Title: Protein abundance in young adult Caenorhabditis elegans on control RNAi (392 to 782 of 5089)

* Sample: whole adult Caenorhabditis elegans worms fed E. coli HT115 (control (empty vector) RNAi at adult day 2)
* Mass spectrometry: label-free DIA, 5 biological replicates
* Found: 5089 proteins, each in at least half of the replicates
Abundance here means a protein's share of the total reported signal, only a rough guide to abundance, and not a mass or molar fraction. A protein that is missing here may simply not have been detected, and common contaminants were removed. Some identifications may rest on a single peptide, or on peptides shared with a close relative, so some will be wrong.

392. mccc-1, MethylCrotonoyl-Coenzyme A Carboxylase (Alpha)	0.043%
393. lec-8, Probable galaptin lec-8	0.043%
394. vha-10, Probable V-type proton ATPase subunit G	0.043%
395. hadb-1, Probable 3-ketoacyl-CoA thiolase	0.043%
396. rpt-4, Probable 26S proteasome regulatory subunit 10B	0.043%
397. egl-45, Eukaryotic translation initiation factor 3 subunit A	0.042%
398. CELE_Y37E3.10, Eukaryotic translation initiation factor 2 subunit 1	0.042%
399. pbs-7, Proteasome Beta Subunit	0.042%
400. ftt-2, 14-3-3-like protein 2	0.042%
401. acs-4, Fatty Acid CoA Synthetase family	0.042%
402. tufm-1, Elongation factor Tu homologue	0.041%
403. CELE_R09B3.2, RRM domain-containing protein	0.041%
404. iars-1, Isoleucine--tRNA ligase, cytoplasmic	0.041%
405. cyp-31a2, CYtochrome P450 family	0.041%
406. lmn-1, Lamin-1	0.041%
407. CELE_Y38F2AR.9, Protein transport protein Sec61 subunit beta	0.041%
408. lec-6, Galectin	0.041%
409. arf-3, ADP-Ribosylation Factor related	0.041%
410. CELE_F45H10.3, NADH dehydrogenase [ubiquinone] 1 alpha subcomplex subunit 7	0.041%
411. gst-26, Glutathione S-Transferase	0.041%
412. fkb-2, Peptidyl-prolyl cis-trans isomerase	0.041%
413. garr-1, Probable H/ACA ribonucleoprotein complex subunit 1-like protein	0.041%
414. map-2, Methionine aminopeptidase 2	0.041%
415. C28H8.3, Uncharacterized helicase C28H8.3	0.041%
416. npa-1, Nematode Polyprotein Allergen related	0.041%
417. vha-2, V-type proton ATPase 16 kDa proteolipid subunit 2/3	0.041%
418. gpdh-2, Probable glycerol-3-phosphate dehydrogenase 2	0.041%
419. lin-53, Probable histone-binding protein lin-53	0.04%
420. mtch-1, MiTochondrial Carrier Homolog	0.04%
421. myo-3, Myosin-3	0.04%
422. hsp-110, Heat shock protein 110	0.04%
423. acdh-12, Acyl CoA DeHydrogenase	0.04%
424. CELE_K12C11.1, Xaa-Pro dipeptidase	0.04%
425. pcca-1, Propionyl-CoA carboxylase alpha chain, mitochondrial	0.04%
426. ubh-4, Ubiquitin carboxyl-terminal hydrolase ubh-4	0.04%
427. ZC434.8, Probable arginine kinase ZC434.8	0.04%
428. kat-1, Acetyl-CoA acetyltransferase homolog, mitochondrial	0.04%
429. CELE_F44E7.4, Insulin-degrading enzyme	0.04%
430. T25B9.9, 6-phosphogluconate dehydrogenase, decarboxylating	0.04%
431. rpl-36A, Large ribosomal subunit protein eL42	0.04%
432. pqn-59, Prion-like (glutamine/asparagine-rich) domain bearing protein pqn-59	0.04%
433. qars-1, Probable glutamine--tRNA ligase	0.04%
434. hrp-2, HnRNP A1 homolog	0.04%
435. CELE_Y43F4B.5, Phosphoglucomutase-2	0.039%
436. gale-1, UDP-glucose 4-epimerase	0.039%
437. CELE_R07E4.3, Cytochrome b-c1 complex subunit 8	0.039%
438. copb-2, Probable coatomer subunit beta'	0.039%
439. nuo-1, NADH Ubiquinone Oxidoreductase	0.039%
440. csr-1, Chromosome-Segregation and RNAi deficient	0.039%
441. CELE_T23E7.2, Aggrecan core protein	0.038%
442. nasp-2, NASP (Human Nuclear Autoantigenic Sperm Protein) homolog	0.038%
443. CELE_F31D4.9, NADH dehydrogenase [ubiquinone] 1 alpha subcomplex subunit 1	0.038%
444. CELE_R05F9.6, phosphoglucomutase (alpha-D-glucose-1,6-bisphosphate-dependent)	0.038%
445. fasn-1, Fatty Acid SyNthase	0.038%
446. rab-39, Ras-related protein rab-39	0.038%
447. C35B1.5, Thioredoxin domain-containing protein	0.038%
448. lec-3, 32 kDa beta-galactoside-binding lectin lec-3	0.038%
449. CELE_F59C6.5, NADH dehydrogenase [ubiquinone] 1 beta subcomplex subunit 10	0.038%
450. myo-1, Myosin-1	0.038%
451. CELE_Y55F3AM.13, FH2 domain-containing protein	0.038%
452. CELE_F37C12.3, Acyl carrier protein	0.038%
453. cct-6, T-complex protein 1 subunit zeta	0.038%
454. moma-1, MICOS complex subunit MIC27	0.038%
455. ttr-15, Transthyretin-like protein 15	0.038%
456. arf-1, ADP-ribosylation factor 1-like 2	0.038%
457. ndua-12, Probable NADH dehydrogenase [ubiquinone] 1 alpha subcomplex subunit 12	0.037%
458. tbb-4, Tubulin beta-4 chain	0.037%
459. gpd-3, Glyceraldehyde-3-phosphate dehydrogenase 3	0.037%
460. cand-1, Cullin-associated NEDD8-dissociated protein 1	0.037%
461. chc-1, Probable clathrin heavy chain 1	0.037%
462. adss-1, Adenylosuccinate synthetase	0.037%
463. dct-18, DAF-16/FOXO Controlled, germline Tumor affecting	0.037%
464. pfd-6, Probable prefoldin subunit 6	0.037%
465. asp-6, Aspartic protease 6	0.037%
466. pars-1, Prolyl Amino-acyl tRNA Synthetase	0.037%
467. dlst-1, DihydroLipoamide S-SuccinylTransferase	0.037%
468. trap-4, TRanslocon-Associated Protein	0.036%
469. gln-3, Glutamine synthetase	0.036%
470. CELE_D1054.11, Uterine Lumin Expressed/locailized	0.036%
471. glp-4, Valine--tRNA ligase	0.036%
472. ribo-1, Dolichyl-diphosphooligosaccharide--protein glycosyltransferase subunit 1	0.036%
473. dyn-1, Dynamin	0.036%
474. rab-7, RAB family	0.036%
475. sar-1, Small COPII coat GTPase SAR1	0.036%
476. srw-83, Serpentine Receptor, class W	0.036%
477. ipgm-1, 2,3-bisphosphoglycerate-independent phosphoglycerate mutase	0.036%
478. gst-27, Glutathione S-Transferase	0.036%
479. nol-5, NucleOLar protein	0.036%
480. pfn-3, Profilin-3	0.036%
481. mlc-4, Myosin regulatory light chain	0.036%
482. CELE_Y65B4A.6, RNA helicase	0.036%
483. cars-1, Cysteinyl Amino-acyl tRNA Synthetase	0.036%
484. cpl-1, Cathepsin L-like	0.036%
485. lys-1, Lysozyme-like protein 1	0.036%
486. CELE_F42G8.10, NADH dehydrogenase [ubiquinone] 1 beta subcomplex subunit 11, mitochondrial	0.036%
487. lmp-1, LAMP family protein lmp-1	0.035%
488. arl-8, ADP-ribosylation factor-like protein 8B	0.035%
489. rpn-2, 26S proteasome non-ATPase regulatory subunit 1	0.035%
490. C32F10.8, alanine transaminase	0.035%
491. lec-9, Galectin	0.035%
492. gpx-2, Glutathione peroxidase 2	0.035%
493. C17F4.7, MD-2-related lipid-recognition domain-containing protein	0.035%
494. F38B2.4, Adenylate kinase isoenzyme 1	0.035%
495. hsp-12.2, Heat shock protein Hsp-12.2	0.035%
496. ilys-5, Invertebrate LYSozyme	0.035%
497. snu-13, Small nuclear ribonucleoprotein associated homolog 13	0.035%
498. paa-1, Probable serine/threonine-protein phosphatase PP2A regulatory subunit	0.035%
499. hpo-19, NADH-cytochrome b5 reductase	0.035%
500. abce-1, ABC transporter, class E	0.035%
501. rmd-2, Regulator of Microtubule Dynamics	0.035%
502. rab-11.1, Ras-related protein rab-11.1	0.035%
503. rpn-12, 26S proteasome non-ATPase regulatory subunit 8	0.035%
504. CELE_K07E3.4, formate--tetrahydrofolate ligase	0.035%
505. rpl-37.2, Large ribosomal subunit protein eL37	0.035%
506. lys-4, LYSozyme	0.035%
507. CELE_Y71F9AL.9, CUE domain-containing protein	0.035%
508. mltn-4, MLt-TeN (Mlt-10) related	0.034%
509. fbxa-185, F-box A protein	0.034%
510. pole-1, DNA polymerase	0.034%
511. CELE_Y75B8A.32, BZIP domain-containing protein	0.034%
512. sdhb-1, Succinate dehydrogenase [ubiquinone] iron-sulfur subunit, mitochondrial	0.034%
513. nduf-7, Probable NADH dehydrogenase [ubiquinone] iron-sulfur protein 7, mitochondrial	0.034%
514. rars-1, Probable arginine--tRNA ligase, cytoplasmic	0.034%
515. prmt-1, Protein arginine N-methyltransferase 1	0.034%
516. dhs-12, DeHydrogenases, Short chain	0.034%
517. ben-1, Tubulin beta chain	0.034%
518. mlc-2, Myosin regulatory light chain 2	0.034%
519. cey-4, C. Elegans Y-box	0.034%
520. gdi-1, GDI (RabGDP Dissociation Inhibitor) family	0.034%
521. pbs-5, Proteasome subunit pbs-5	0.034%
522. ife-1, Eukaryotic translation initiation factor 4E-1	0.034%
523. vha-6, V-type proton ATPase 116 kDa subunit a 3	0.034%
524. ucr-11, Ubiquinol-Cytochrome c oxidoReductase complex	0.034%
525. C23G10.2, RutC family protein C23G10.2	0.034%
526. dlc-1, Dynein light chain 1, cytoplasmic	0.034%
527. CELE_Y53G8AL.2, NADH dehydrogenase [ubiquinone] 1 alpha subcomplex subunit 9, mitochondrial	0.034%
528. ctsa-1.2, Serine carboxypeptidase ctsa-1.2	0.033%
529. C27H6.8, MYG1 protein C27H6.8	0.033%
530. CELE_Y37E3.17, Dimethylglycine dehydrogenase, mitochondrial	0.033%
531. acdh-10, Probable medium-chain specific acyl-CoA dehydrogenase 10, mitochondrial	0.033%
532. alh-6, ALdehyde deHydrogenase	0.033%
533. pdhb-1, Pyruvate dehydrogenase E1 component subunit beta, mitochondrial	0.033%
534. asna-1, ATPase asna-1	0.033%
535. CELE_Y37D8A.19, Secreted protein	0.033%
536. eif-3.G, Eukaryotic translation initiation factor 3 subunit G	0.033%
537. Y48A6B.3, Putative H/ACA ribonucleoprotein complex subunit 2-like protein	0.033%
538. ima-2, Importin subunit alpha-2	0.033%
539. ldp-1, Lipid droplet localized protein	0.033%
540. rpt-3, Probable 26S proteasome regulatory subunit 6B	0.033%
541. CELE_Y71H10B.1, Cytosolic purine 5'-nucleotidase	0.033%
542. eif-3.C, Eukaryotic translation initiation factor 3 subunit C	0.033%
543. nucl-1, Nucleolin homolog 1	0.032%
544. CELE_R09F10.5, Neuronal small secreted protein	0.032%
545. Y39G10AR.8, protein-synthesizing GTPase	0.032%
546. col-111, COLlagen	0.032%
547. zyg-9, Zygote defective protein 9	0.032%
548. spp-10, SaPosin-like Protein family	0.032%
549. CELE_F23C8.5, Electron transfer flavoprotein subunit beta	0.032%
550. cyn-6, Peptidyl-prolyl cis-trans isomerase 6	0.032%
551. CELE_F42A10.5, Protein CDV3 homolog	0.032%
552. npp-9, Nuclear Pore complex Protein	0.032%
553. mars-1, Methionine--tRNA ligase, cytoplasmic	0.032%
554. CELE_Y71H2AM.5, Cytochrome oxidase c subunit VIb	0.032%
555. CELE_R02D3.1, Saccharopine dehydrogenase	0.032%
556. cku-80, ATP-dependent DNA helicase II subunit 2	0.032%
557. C32D5.8, protein-disulfide reductase	0.032%
558. rpn-3, 26S proteasome non-ATPase regulatory subunit 3	0.031%
559. copb-1, Coatomer subunit beta	0.031%
560. sucl-2, SUCcinyl-CoA Ligase, alpha subunit	0.031%
561. pod-2, Acetyl-CoA carboxylase	0.031%
562. nuo-2, NADH Ubiquinone Oxidoreductase	0.031%
563. dpy-11, DumPY: shorter than wild-type	0.031%
564. grd-5, GRounDhog (Hedgehog-like family)	0.031%
565. gsp-2, Serine/threonine-protein phosphatase PP1-beta	0.031%
566. rpt-2, Probable 26S proteasome regulatory subunit 4	0.031%
567. pdi-6, Protein disulfide-isomerase A6 homolog	0.031%
568. B0272.3, Probable 3-hydroxyacyl-CoA dehydrogenase B0272.3	0.031%
569. cif-1, COP9/Signalosome and eIF3 complex-shared subunit 1	0.031%
570. pas-6, Proteasome subunit alpha type-1	0.031%
571. ubql-1, Ubiquilin	0.031%
572. sgt-1, Small Glutamine-rich Tetratrico repeat protein	0.031%
573. CELE_E02D9.1, K Homology domain-containing protein	0.03%
574. usp-48, Ubiquitin carboxyl-terminal hydrolase usp-48	0.03%
575. rpn-7, 26S proteasome non-ATPase regulatory subunit 6	0.03%
576. hgo-1, Homogentisate 1,2-dioxygenase	0.03%
577. CELE_Y52B11A.10, MI domain-containing protein	0.03%
578. cth-1, CystaTHionine gamma lyase	0.03%
579. phb-2, Mitochondrial prohibitin complex protein 2	0.03%
580. F53E2.2, Actin-depolymerizing factor 1, isoforms a/b	0.03%
581. lbp-5, Fatty acid-binding protein homolog 5	0.03%
582. R53.4, Putative ATP synthase subunit f, mitochondrial	0.03%
583. sqv-4, UDP-glucose 6-dehydrogenase	0.03%
584. copg-1, Probable coatomer subunit gamma	0.03%
585. CELE_R151.2, ribose-phosphate diphosphokinase	0.03%
586. spp-14, SaPosin-like Protein family	0.03%
587. CELE_T27E9.2, Cytochrome b-c1 complex subunit 6	0.03%
588. eif-3.D, Eukaryotic translation initiation factor 3 subunit D	0.03%
589. CELE_F29C4.2, Mitochondrial cytochrome c oxidase subunit VIc/VIIs domain-containing protein	0.03%
590. col-184, COLlagen	0.03%
591. ncs-2, Neuronal calcium sensor 2	0.03%
592. tpp-2, Tripeptidyl-peptidase 2	0.03%
593. rpn-6.1, Probable 26S proteasome regulatory subunit rpn-6.1	0.03%
594. nmt-1, Probable glycylpeptide N-tetradecanoyltransferase	0.029%
595. cysl-3, Cysteine synthase 3	0.029%
596. B0334.3, 2-hydroxyacyl-CoA lyase	0.029%
597. snr-1, Small nuclear ribonucleoprotein Sm D3	0.029%
598. glrx-10, Glutaredoxin-1	0.029%
599. fars-3, Phenylalanine--tRNA ligase beta subunit	0.029%
600. tbb-1, TuBulin, Beta	0.029%
601. rpl-37A, Large ribosomal subunit protein eL43	0.029%
602. pbs-3, Proteasome subunit beta type-3	0.029%
603. gas-1, Probable NADH dehydrogenase [ubiquinone] iron-sulfur protein 2, mitochondrial	0.029%
604. poml-4, PON (Paraoxonase) and MEC-6 Like	0.029%
605. let-92, Serine/threonine-protein phosphatase 2A catalytic subunit	0.029%
606. CELE_Y62H9A.6, Uterine Lumin Expressed/locailized	0.029%
607. mccc-2, Probable methylcrotonoyl-CoA carboxylase beta chain, mitochondrial	0.029%
608. CELE_F28B4.3, C-type LECtin	0.029%
609. laf-1, ATP-dependent RNA helicase laf-1	0.029%
610. ldh-1, L-lactate dehydrogenase	0.029%
611. CELE_Y67H2A.5, KASH (Klarsicht/ANC-1/Syne Homology) Domain Protein	0.028%
612. fat-2, Delta(12) fatty acid desaturase fat-2	0.028%
613. pud-3, 5C820	0.028%
614. fkb-6, FK506-Binding protein family	0.028%
615. abcf-1, ABC transporter, class F	0.028%
616. bckd-1A, 2-oxoisovalerate dehydrogenase subunit alpha, mitochondrial	0.028%
617. pfn-2, Profilin-2	0.028%
618. CELE_F59B1.2, Secreted protein	0.028%
619. kin-2, cAMP-dependent protein kinase regulatory subunit	0.028%
620. cisd-1, CDGSH Iron Sulfur Domain protein homolog	0.028%
621. CELE_M02H5.8, 30S ribosomal protein S15	0.028%
622. rpt-1, 26S proteasome regulatory subunit 7	0.028%
623. alh-12, ALdehyde deHydrogenase	0.028%
624. ears-1, Glutamyl(E) Amino-acyl tRNA Synthetase	0.028%
625. clp-4, Calpain clp-4	0.028%
626. lea-1, Plant Late Embryo Abundant (LEA) related	0.028%
627. CELE_Y73B6A.3, TransThyretin-Related family domain	0.028%
628. tat-4, Phospholipid-transporting ATPase	0.028%
629. acs-14, Fatty Acid CoA Synthetase family	0.028%
630. asp-4, Aspartic protease 4	0.028%
631. acs-13, Fatty Acid CoA Synthetase family	0.027%
632. pqn-22, Prion-like-(Q/N-rich)-domain-bearing protein	0.027%
633. larp-1, La-related protein 1	0.027%
634. lars-1, Leucine--tRNA ligase	0.027%
635. dpyd-1, Dihydropyrimidine dehydrogenase [NADP(+)]	0.027%
636. cey-1, C. Elegans Y-box	0.027%
637. copz-1, Probable coatomer subunit zeta	0.027%
638. dbt-1, Lipoamide acyltransferase component of branched-chain alpha-keto acid dehydrogenase complex, mitochondrial	0.027%
639. chch-3, MICOS complex subunit MIC19	0.027%
640. gcn-1, GCN (Yeast General Control Nondrepressible) homolog	0.027%
641. plp-1, Transcriptional activator plp-1	0.027%
642. gld-1, Female germline-specific tumor suppressor gld-1	0.027%
643. eif-3.B, Eukaryotic translation initiation factor 3 subunit B	0.027%
644. C31C9.2, D-3-phosphoglycerate dehydrogenase	0.027%
645. nuo-6, NADH Ubiquinone Oxidoreductase	0.027%
646. ctps-1, CTP synthase	0.027%
647. spp-3, SaPosin-like Protein family	0.027%
648. ttx-7, Inositol monophosphatase ttx-7	0.027%
649. CELE_T28D6.6, Developmentally-regulated GTP-binding protein 1	0.027%
650. cisd-3.2, CDGSH Iron Sulfur Domain protein homolog	0.026%
651. drp-1, Dynamin-1-like protein drp-1	0.026%
652. rpl-39, Large ribosomal subunit protein eL39	0.026%
653. CELE_ZK809.3, NADH dehydrogenase [ubiquinone] 1 beta subcomplex subunit 6	0.026%
654. lap-1, Leucine aminopeptidase 1	0.026%
655. acly-2, ATP-citrate synthase	0.026%
656. CELE_T25C12.3, C-type LECtin	0.026%
657. lfi-1, Lin-5 (Five) Interacting protein	0.026%
658. cri-3, Conserved regulator of innate immunity protein 3	0.026%
659. hum-1, Heavy chain, Unconventional Myosin	0.026%
660. nrfl-1, Na(+)/H(+) exchange regulatory cofactor-like protein nrfl-1	0.026%
661. cpg-1, Chondroitin proteoglycan 1	0.026%
662. pbs-6, Proteasome subunit beta type-1	0.026%
663. uev-1, Ubiquitin-conjugating enzyme E2 variant 1	0.026%
664. ifa-4, Intermediate filament protein ifa-4	0.026%
665. pah-1, Phenylalanine-4-hydroxylase	0.026%
666. acdh-3, Acyl CoA DeHydrogenase	0.025%
667. CELE_Y32F6A.5, Retinoid-inducible serine carboxypeptidase	0.025%
668. unc-52, Basement membrane proteoglycan	0.025%
669. cey-3, C. Elegans Y-box	0.025%
670. cap-1, F-actin-capping protein subunit alpha	0.025%
671. sptl-1, Serine palmitoyltransferase 1	0.025%
672. fkb-5, Peptidyl-prolyl cis-trans isomerase	0.025%
673. T22D1.3, Inosine-5'-monophosphate dehydrogenase	0.025%
674. ketn-1, Kettin homolog	0.025%
675. maph-1.2, Microtubule-Associated Protein Homolog	0.025%
676. rpn-9, Proteasome Regulatory Particle, Non-ATPase-like	0.025%
677. fah-1, Fumarylacetoacetase	0.025%
678. ifg-1, Initiation Factor 4G (EIF4G) family	0.025%
679. daf-22, Non-specific lipid-transfer protein-like 2	0.025%
680. hsp-25, Heat Shock Protein	0.025%
681. gfat-2, Glutamine-Fructose 6-phosphate AminoTransferase homolog	0.025%
682. CELE_R13H4.2, Uncharacterized protein	0.025%
683. pbs-4, Proteasome subunit beta type-2	0.025%
684. kin-19, Casein kinase I isoform alpha	0.025%
685. CELE_Y43F8B.1, Prion-like-(Q/N-rich)-domain-bearing protein	0.024%
686. CELE_F32B5.1, arginine kinase	0.024%
687. ctl-3, Catalase	0.024%
688. vha-14, V-type proton ATPase subunit D	0.024%
689. ivd-1, IsoValeryl-CoA Dehydrogenase	0.024%
690. immt-1, MICOS complex subunit MIC60-1	0.024%
691. tomm-20, Mitochondrial import receptor subunit TOM20 homolog	0.024%
692. cpr-6, Cathepsin B-like cysteine proteinase 6	0.024%
693. marb-1, Mitochondrial Associated RiBonuclease homolog	0.024%
694. ufm-1, Ubiquitin-fold modifier 1	0.024%
695. pcn-1, Proliferating cell nuclear antigen	0.024%
696. vha-9, Probable V-type proton ATPase subunit F	0.024%
697. CELE_D1086.3, T20D4.11-like domain-containing protein	0.024%
698. alh-4, Aldehyde dehydrogenase	0.024%
699. usp-14, Ubiquitin carboxyl-terminal hydrolase 14	0.024%
700. col-181, COLlagen	0.024%
701. rpn-1, Proteasome Regulatory Particle, Non-ATPase-like	0.024%
702. nud-1, Aspergillus NUclear Division related	0.023%
703. ubc-13, Ubiquitin-conjugating enzyme E2 13	0.023%
704. CELE_Y51H1A.3, NADH dehydrogenase [ubiquinone] 1 beta subcomplex subunit 8, mitochondrial	0.023%
705. acs-5, Fatty Acid CoA Synthetase family	0.023%
706. eif-6, Eukaryotic translation initiation factor 6	0.023%
707. hars-1, Histidine--tRNA ligase	0.023%
708. sucg-1, Succinate--CoA ligase [GDP-forming] subunit beta, mitochondrial	0.023%
709. ruvb-2, RuvB-like 2	0.023%
710. fars-1, Phenylalanyl Amino-acyl tRNA Synthetase	0.023%
711. asp-14, ASpartyl Protease	0.023%
712. nola-3, Putative H/ACA ribonucleoprotein complex subunit 3	0.023%
713. hsp-17, Heat Shock Protein	0.023%
714. imp-2, Intramembrane protease 2	0.023%
715. F40A3.3, Phosphatidylethanolamine-binding protein homolog F40A3.3	0.023%
716. CELE_Y18D10A.11, Dynein regulatory complex subunit 4	0.023%
717. snr-6, Probable small nuclear ribonucleoprotein E	0.023%
718. nlt-1, Non-specific lipid-transfer protein-like 1	0.023%
719. icl-1, Bifunctional glyoxylate cycle protein	0.023%
720. acdh-1, Acyl CoA DeHydrogenase	0.023%
721. gspd-1, Glucose-6-phosphate 1-dehydrogenase	0.023%
722. let-70, Ubiquitin-conjugating enzyme E2 2	0.023%
723. snr-3, Probable small nuclear ribonucleoprotein Sm D1	0.023%
724. F37H8.5, GILT-like protein F37H8.5	0.023%
725. aagr-3, Acid Alpha Glucosidase Relate	0.023%
726. CELE_F28H7.3, Fungal lipase-type domain-containing protein	0.023%
727. wdr-4, tRNA (guanine-N(7)-)-methyltransferase non-catalytic subunit	0.023%
728. nuo-4, NADH Ubiquinone Oxidoreductase	0.023%
729. pfk-1.1, ATP-dependent 6-phosphofructokinase 1	0.022%
730. mct-6, MonoCarboxylate Transporter family	0.022%
731. clec-88, C-type lectin domain-containing protein 88	0.022%
732. gst-42, Probable maleylacetoacetate isomerase	0.022%
733. hpo-34, ZM domain-containing protein	0.022%
734. elo-1, Long chain fatty acid elongase 1	0.022%
735. rop-1, RNA-binding protein RO60	0.022%
736. ril-1, RNAi-Induced Longevity	0.022%
737. CELE_ZC373.2, Secreted protein	0.022%
738. lsm-3, LSM Sm-like protein	0.022%
739. CELE_Y39B6A.42, Uncharacterized protein	0.022%
740. pfkb-1.1, 6-phosphofructo-2-kinase domain-containing protein	0.022%
741. gsy-1, Glycogen [starch] synthase	0.022%
742. F49C12.11, Translation machinery-associated protein 7 homolog	0.022%
743. CELE_D1054.10, DUF1525 domain-containing protein	0.022%
744. snx-3, Sorting NeXin	0.022%
745. gst-36, Probable glutathione S-transferase gst-36	0.022%
746. CELE_F46H5.7, AMPK1_CBM domain-containing protein	0.022%
747. ifa-1, Intermediate filament protein ifa-1	0.022%
748. lbp-7, Fatty acid-binding protein homolog 7	0.022%
749. msd-2, Major Sperm protein Domain containing	0.022%
750. CELE_M05B5.3, Flocculation protein FLO11-like	0.022%
751. ile-1, ERGIC-53-like protein	0.022%
752. dhs-21, L-xylulose reductase	0.022%
753. inos-1, INOsitol-3-phosphate Synthase	0.022%
754. K12H4.5, Uncharacterized protein K12H4.5	0.022%
755. pas-1, Proteasome subunit alpha type-6	0.022%
756. goa-1, Guanine nucleotide-binding protein G(o) subunit alpha	0.022%
757. idhg-1, Isocitrate dehydrogenase	0.022%
758. C41G7.9, TspO/MBR family protein	0.022%
759. ech-5, Enoyl-CoA Hydratase	0.021%
760. glrx-21, Glutaredoxin domain-containing protein	0.021%
761. C18E9.4, NADH dehydrogenase [ubiquinone] 1 beta subcomplex subunit 3	0.021%
762. F54A3.5, MICOS complex subunit Mic10	0.021%
763. C14F11.4, AIP3 domain-containing protein	0.021%
764. myo-2, Myosin-2	0.021%
765. AC3.5, Aminopeptidase-like protein AC3.5	0.021%
766. vpr-1, Major sperm protein	0.021%
767. unc-108, Ras-related protein Rab-2	0.021%
768. ucr-2.1, Ubiquinol-Cytochrome c oxidoReductase complex	0.021%
769. srpa-72, Signal recognition particle subunit SRP72	0.021%
770. eif-1.a, Eukaryotic Initiation Factor	0.021%
771. rpn-11, 26S proteasome non-ATPase regulatory subunit 14	0.021%
772. pqn-52, Prion-like-(Q/N-rich)-domain-bearing protein	0.021%
773. slc-25a10, Mitochondrial dicarboxylate carrier	0.021%
774. men-1, Malic enzyme	0.021%
775. Y54F10AM.5, NADH dehydrogenase [ubiquinone] 1 alpha subcomplex subunit 8	0.021%
776. eif-3.I, Eukaryotic translation initiation factor 3 subunit I	0.021%
777. CELE_F36A2.7, Cytochrome c oxidase subunit 4	0.021%
778. glrx-3, Glutaredoxin 3	0.021%
779. ppm-1.G, Protein phosphatase ppm-1.G	0.021%
780. CELE_T09B4.8, Alanine--glyoxylate aminotransferase 2, mitochondrial	0.021%
781. pfd-1, Probable prefoldin subunit 1	0.021%
782. col-140, COLlagen	0.021%